== Gossypium hirsutum LOC107939121 Adenosylhomocysteinase ==

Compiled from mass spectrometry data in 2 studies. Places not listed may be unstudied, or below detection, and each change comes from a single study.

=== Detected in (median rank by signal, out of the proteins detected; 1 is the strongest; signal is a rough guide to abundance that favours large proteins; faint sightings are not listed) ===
mature pollen	#50 of 4400 (1 study)
pollen, binucleate microspore stage	#180 of 4500 (1 study)
pollen	#120 of 810 (1 study)
pollen, uninucleate microspore stage	#2200 of 4400 (1 study)
pollen, tetrad stage	#2500 of 4400 (1 study)